Drosophila melanogaster Actn (Alpha-actinin, sarcomeric)

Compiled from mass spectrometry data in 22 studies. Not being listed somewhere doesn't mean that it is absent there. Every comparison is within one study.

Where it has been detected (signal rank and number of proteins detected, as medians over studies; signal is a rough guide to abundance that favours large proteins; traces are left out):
- flight muscle; #28 of 2200 (1 study)
- prepupa; #64 of 6900 (1 study)
- whole body; #48 of 2500 (4 studies, 32 to 82)
- larva; #79 of 5100 (2 studies, 51 to 110)
- head; #150 of 5300 (3 studies, 66 to 310)
- midgut; #220 of 1400 (3 studies, 110 to 460)
- preblastoderm embryo extract; #320 of 2500 (1 study)
- female reproductive tract; #410 of 1700 (1 study)
- male accessory gland; #560 of 1500 (1 study)
- embryo; #670 of 1600 (1 study)
- testis; #1300 of 5700 (1 study)
- S2R+ cells; #1400 of 4200 (1 study)
- S2 cells; #830 of 1400 (1 study)
- S2 cells (Drosophila melanogaster with Cricket paralysis virus); #860 of 1400 (1 study)

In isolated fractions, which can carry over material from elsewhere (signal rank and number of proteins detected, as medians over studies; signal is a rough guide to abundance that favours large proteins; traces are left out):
- brain, mitochondria; #330 of 2000 (1 study)
- L2-4 cells, cytoplasm; #480 of 3300 (1 study)
- L2-4 cells, chromatin; #490 of 3400 (1 study)
- L2-4 cells, membranes; #720 of 3900 (1 study)
- L2-4 cells, soluble nuclear extract; #1000 of 3800 (1 study)

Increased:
- P. entomophila infection (6 h) vs uninfected, in dissected guts of adult male Drosophila melanogaster: 1.5x (n=5)
- P. entomophila infection (16 h) vs uninfected, in dissected guts of adult male Drosophila melanogaster: 1.6x (n=5)
- P. entomophila infection (16 h) vs uninfected, in dissected guts of adult female Drosophila melanogaster: 1.7x (n=5)

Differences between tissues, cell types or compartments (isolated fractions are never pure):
- jump muscle vs flight muscle, in Drosophila melanogaster: 1.8x higher (n=2)